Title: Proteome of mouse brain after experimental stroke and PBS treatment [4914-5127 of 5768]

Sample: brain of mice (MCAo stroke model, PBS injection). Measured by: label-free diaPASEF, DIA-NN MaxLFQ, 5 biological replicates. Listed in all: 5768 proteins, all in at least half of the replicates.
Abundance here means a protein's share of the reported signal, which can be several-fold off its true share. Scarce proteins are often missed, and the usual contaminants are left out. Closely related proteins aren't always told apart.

gene	description	share (ppm)	seen_in
Elac2	Zinc phosphodiesterase ELAC protein 2	17	5/5
Sgf29	SAGA-associated factor 29	17	5/5
Rela	Transcription factor p65	17	3/5
Krit1	Krev interaction trapped protein 1	17	5/5
Tamalin	General receptor for phosphoinositides 1-associated scaffold protein	17	5/5
Q9CYS6	Uncharacterized protein C2orf72 homolog	17	5/5
Ccdc85a	Coiled-coil domain-containing protein 85A	17	5/5
Znrf2	E3 ubiquitin-protein ligase ZNRF2	17	5/5
Aass	Alpha-aminoadipic semialdehyde synthase, mitochondrial	17	5/5
Ncf1	Neutrophil cytosol factor 1	17	4/5
Phldb1	Pleckstrin homology-like domain family B member 1	17	5/5
Kcnj2	Inward rectifier potassium channel 2	17	5/5
Rragb/Rraga	Ras-related GTP-binding protein B	16	4/5
Ddrgk1	DDRGK domain-containing protein 1	16	4/5
Ubr5	E3 ubiquitin-protein ligase UBR5	16	5/5
Fam118a	Protein FAM118A	16	5/5
Fam98c	Family with sequence similarity 98, member C	16	5/5
Tsc22d2	TSC22 domain family protein 2	16	4/5
Nup62	Nuclear pore glycoprotein p62	16	3/5
Tbc1d20	TBC1 domain family member 20	16	5/5
Fars2	Phenylalanine--tRNA ligase, mitochondrial	16	5/5
Acad12	Acyl-Coenzyme A dehydrogenase family, member 12	16	3/5
Usp20	Ubiquitin carboxyl-terminal hydrolase 20	16	5/5
Yipf6	Protein YIPF6	16	5/5
Ciao3	Cytosolic iron-sulfur assembly component 3	16	5/5
Commd4	COMM domain-containing protein 4	16	5/5
Ctr9	RNA polymerase-associated protein CTR9 homolog	16	5/5
Itgb5	Integrin beta-5	16	3/5
Nhp2	H/ACA ribonucleoprotein complex subunit 2	16	5/5
Chrm1	Muscarinic acetylcholine receptor M1	16	5/5
Phactr3	Phosphatase and actin regulator 3	16	3/5
Arnt2	Aryl hydrocarbon receptor nuclear translocator 2	16	5/5
Zfyve9	Zinc finger FYVE domain-containing protein	16	5/5
Ncbp2	Nuclear cap-binding protein subunit 2	16	4/5
Trmt61a	tRNA (adenine(58)-N(1))-methyltransferase catalytic subunit TRMT61A	16	5/5
Atg2a	Autophagy-related protein 2 homolog A	16	5/5
Txndc15	Thioredoxin domain-containing protein 15	16	5/5
Xylb	Xylulose kinase	16	5/5
Tmem163	Transmembrane protein 163	16	3/5
Scaf1	Splicing factor, arginine/serine-rich 19	16	3/5
Sirt3	NAD-dependent protein deacetylase sirtuin-3	16	5/5
Xkr7	XK-related protein 7	16	5/5
Ccdc28a	Coiled-coil domain containing 28A	16	5/5
Epb41	Protein 4.1	16	5/5
Selenos	Selenoprotein S	16	3/5
Plekhg5	Pleckstrin homology domain-containing family G member 5	16	5/5
Rasgrp2	RAS guanyl-releasing protein 2	16	5/5
Itga3	Integrin alpha-3	16	5/5
Stk16	Serine/threonine-protein kinase 16	16	5/5
Tmem120a	Transmembrane protein 120A	16	5/5
Ric1	Guanine nucleotide exchange factor subunit RIC1	16	5/5
Memo1	Protein MEMO1	16	5/5
Usp54	Ubiquitin carboxyl-terminal hydrolase 54	16	5/5
Dapk3	Death-associated protein kinase 3	16	3/5
Wdr24	GATOR2 complex protein WDR24	16	4/5
Bgn	Biglycan	16	3/5
Galns	N-acetylgalactosamine-6-sulfatase	16	5/5
Lmf2	Lipase maturation factor 2	16	5/5
Gatad2b	Transcriptional repressor p66-beta	16	5/5
Pelp1	Proline-, glutamic acid- and leucine-rich protein 1	16	5/5
Dab1	Disabled homolog 1	16	5/5
Pbdc1	Protein PBDC1	16	5/5
Tecpr2	Tectonin beta-propeller repeat containing 2	16	4/5
Mios	GATOR2 complex protein MIOS	16	5/5
Rp2	Protein XRP2	16	4/5
Eeig1	Early estrogen-induced gene 1 protein	16	5/5
Degs1	Sphingolipid delta(4)-desaturase DES1	16	5/5
Ubac2	Ubiquitin-associated domain-containing protein 2	16	5/5
Xab2	Pre-mRNA-splicing factor SYF1	16	5/5
Arhgef17	Rho guanine nucleotide exchange factor 17	16	5/5
Dohh	Deoxyhypusine hydroxylase	16	5/5
Ubr3	E3 ubiquitin-protein ligase UBR3	16	5/5
Ikbkg	NF-kappa-B essential modulator	16	5/5
Copz1	Coatomer subunit zeta-1	16	5/5
Rigi	Antiviral innate immune response receptor RIG-I	16	4/5
Ntpcr	Cancer-related nucleoside-triphosphatase homolog	16	5/5
Col15a1	Collagen alpha-1(XV) chain	16	3/5
Ppp4r3a	Serine/threonine-protein phosphatase 4 regulatory subunit 3A	16	5/5
Arhgef18	Rho guanine nucleotide exchange factor 18	16	5/5
Cbx3	Chromobox protein homolog 3	16	5/5
Tsen34	tRNA-splicing endonuclease subunit Sen34	16	5/5
Tex10	Testis-expressed protein 10	16	5/5
Dr1	Protein Dr1	16	5/5
Tmlhe	Trimethyllysine dioxygenase, mitochondrial	16	5/5
Terf2	Telomeric repeat-binding factor 2	16	3/5
Lrrc8b	Volume-regulated anion channel subunit LRRC8B	16	5/5
Smarcal1	SWI/SNF-related matrix-associated actin-dependent regulator of chromatin subfamily A-like protein 1	16	5/5
Cplx3	Complexin-3	16	5/5
Bicd1	Protein bicaudal D homolog 1	15	4/5
Bcl2l2	Bcl-2-like protein 2	15	3/5
Hmgcs2	Hydroxymethylglutaryl-CoA synthase, mitochondrial	15	4/5
Myadm	Myeloid-associated differentiation marker	15	5/5
Heatr3	HEAT repeat-containing protein 3	15	5/5
Ep400	E1A-binding protein p400	15	4/5
Cuedc2	CUE domain-containing protein 2	15	5/5
Dop1a	Protein DOP1A	15	5/5
Smarcb1	SWI/SNF-related matrix-associated actin-dependent regulator of chromatin subfamily B member 1	15	5/5
Mtm1	Myotubularin	15	4/5
Arhgap45	Rho GTPase-activating protein 45	15	3/5
Gab2	GRB2-associated-binding protein 2	15	5/5
Bnip1	Vesicle transport protein SEC20	15	3/5
Usp35	Ubiquitin specific peptidase 35	15	5/5
Mcm3ap	Germinal-center associated nuclear protein	15	4/5
Fbxl18	F-box and leucine-rich repeat protein 18	15	5/5
Kctd17	Potassium channel tetramerisation domain containing 17	15	5/5
Drap1	Dr1-associated corepressor	15	5/5
Usp13	Ubiquitin carboxyl-terminal hydrolase 13	15	5/5
Rbm12	RNA-binding protein 12	15	5/5
Lims1	LIM and senescent cell antigen-like-containing domain protein 1	15	4/5
Cox15	Heme A synthase COX15	15	5/5
Zfp871	Zinc finger protein 871	15	5/5
Commd9	COMM domain-containing protein 9	15	5/5
Epn2	Epsin-2	15	5/5
Tp53bp1	TP53-binding protein 1	15	5/5
Naa20	N-alpha-acetyltransferase 20	15	5/5
Frs3	Fibroblast growth factor receptor substrate 3	15	3/5
Ctc1	CST complex subunit CTC1	15	5/5
Cyp2s1	Cytochrome P450 2S1	15	5/5
Ctu1	Cytoplasmic tRNA 2-thiolation protein 1	15	5/5
Sec63	Translocation protein SEC63 homolog	15	5/5
Snx14	Sorting nexin-14	15	5/5
Lzic	Protein LZIC	15	4/5
Wwp1	NEDD4-like E3 ubiquitin-protein ligase WWP1	15	5/5
Mvd	Diphosphomevalonate decarboxylase	15	3/5
Des	Desmin	15	5/5
Dolpp1	Dolichyldiphosphatase 1	15	5/5
Urb1	Nucleolar pre-ribosomal-associated protein 1	15	5/5
Ubl7	Ubiquitin-like protein 7	15	5/5
Lpcat4	Lysophospholipid acyltransferase LPCAT4	15	5/5
Tango2	Transport and Golgi organization 2 homolog	15	4/5
Tbc1d25	TBC1 domain family member 25	15	5/5
Cldnd1	Claudin domain-containing protein 1	15	5/5
Irs2	Insulin receptor substrate 2	15	5/5
Anapc4	Anaphase-promoting complex subunit 4	15	5/5
Smg8	Nonsense-mediated mRNA decay factor SMG8	15	5/5
Panx1	Pannexin-1	15	5/5
Dmap1	DNA methyltransferase 1-associated protein 1	15	5/5
Apoa4	Apolipoprotein A-IV	15	3/5
Kat7	Histone acetyltransferase KAT7	15	5/5
Tdrp	Testis development-related protein	15	5/5
Tdrkh	Tudor and KH domain-containing protein	15	5/5
Ap5b1	AP-5 complex subunit beta-1	15	5/5
Bcl2l1	Bcl-2-like protein 1	15	3/5
Anp32e	Acidic leucine-rich nuclear phosphoprotein 32 family member E	15	5/5
Mpdu1	Mannose-P-dolichol utilization defect 1 protein	15	5/5
Aasdhppt	L-aminoadipate-semialdehyde dehydrogenase-phosphopantetheinyl transferase	15	5/5
Phax	Phosphorylated adapter RNA export protein	15	5/5
Fmo1	Flavin-containing monooxygenase 1	15	5/5
Mtrf1	Peptide chain release factor 1, mitochondrial	15	4/5
Mtmr6	Phosphatidylinositol-3,5-bisphosphate 3-phosphatase MTMR6	15	5/5
Chga	Chromogranin-A	15	4/5
Rab3ip	Rab-3A-interacting protein	15	5/5
Arhgef10l	Rho guanine nucleotide exchange factor 10-like protein	15	5/5
Kptn	KICSTOR complex protein kaptin	15	5/5
Aatk	Serine/threonine-protein kinase LMTK1	15	5/5
Ttc39b	Tetratricopeptide repeat protein 39B	15	3/5
Itga5	Integrin alpha-5	15	4/5
Mon1a	Vacuolar fusion protein MON1 homolog A	15	5/5
Sult1a1	Sulfotransferase 1A1	15	5/5
N4bp1	NEDD4-binding protein 1	15	4/5
Nf2	Merlin	15	4/5
H2-L	H-2 class I histocompatibility antigen, L-D alpha chain	15	4/5
Eci2	Enoyl-CoA delta isomerase 2	15	5/5
Inpp4b	Type II inositol 3,4-bisphosphate 4-phosphatase	15	5/5
Itih5	Inter-alpha-trypsin inhibitor heavy chain H5	15	4/5
Chmp6	Charged multivesicular body protein 6	15	5/5
Tspan7	Tetraspanin-7	15	3/5
Rxrb	Retinoic acid receptor RXR-beta	15	5/5
Abhd17a	Alpha/beta hydrolase domain-containing protein 17A	15	5/5
Pld1	Phospholipase D1	15	5/5
Mindy1	Ubiquitin carboxyl-terminal hydrolase MINDY-1	15	4/5
Ccdc141	Coiled-coil domain-containing protein 141	15	5/5
Tfcp2	Alpha-globin transcription factor CP2	15	5/5
Psd2	PH and SEC7 domain-containing protein 2	15	4/5
Maged2	MAGE family member D2	15	5/5
Atp6ap2	Renin receptor	15	5/5
Gyg1	Glycogenin-1	14	4/5
Exosc7	Exosome complex exonuclease RRP42	14	5/5
Polr2e	DNA-directed RNA polymerases I, II, and III subunit RPABC1	14	3/5
Cpne8	Copine-8	14	5/5
Cntn3	Contactin-3	14	5/5
Slitrk3	SLIT and NTRK-like protein 3	14	5/5
Zmym3	Zinc finger MYM-type protein 3	14	5/5
Wdfy4	WD repeat- and FYVE domain-containing protein 4	14	4/5
Pbxip1	Pre-B-cell leukemia transcription factor-interacting protein 1	14	4/5
Lemd2	LEM domain-containing protein 2	14	5/5
Kctd8	BTB/POZ domain-containing protein KCTD8	14	5/5
Dpy30	Protein dpy-30 homolog	14	5/5
Mtif3	Translation initiation factor IF-3, mitochondrial	14	5/5
Esam	Endothelial cell-selective adhesion molecule	14	5/5
Smyd3	Histone-lysine N-methyltransferase SMYD3	14	5/5
Eml5	Echinoderm microtubule-associated protein-like 5	14	5/5
Nlk	Serine/threonine-protein kinase NLK	14	4/5
Parl	Presenilin-associated rhomboid-like protein, mitochondrial	14	5/5
Nfat5	Nuclear factor of activated T-cells 5	14	5/5
Irf3	Interferon regulatory factor 3	14	5/5
Robo1	Roundabout homolog 1	14	5/5
Kif3c	Kinesin-like protein KIF3C	14	4/5
Trmt11	tRNA (guanine(10)-N(2))-methyltransferase TRMT11	14	5/5
Mettl13	eEF1A lysine and N-terminal methyltransferase	14	5/5
Rbfox1	RNA binding protein fox-1 homolog 1	14	4/5
Prpf40b	Pre-mRNA-processing factor 40 homolog B	14	5/5
Ring1	E3 ubiquitin-protein ligase RING1	14	5/5
Heph	Hephaestin	14	5/5
Fcgrt	IgG receptor FcRn large subunit p51	14	3/5
Dennd5a	DENN domain-containing protein 5A	14	5/5
Mfap1a/Mfap1b	Microfibrillar-associated protein 1A	14	4/5
Mrpl40	Large ribosomal subunit protein mL40	14	5/5
Mavs	Mitochondrial antiviral-signaling protein	14	4/5
Impdh1	Inosine-5'-monophosphate dehydrogenase 1	14	5/5
Mbd3	Methyl-CpG-binding domain protein 3	14	5/5
Supt16h	FACT complex subunit SPT16	14	5/5
Mmrn2	Multimerin-2	14	4/5
Mrpl11	Large ribosomal subunit protein uL11m	14	5/5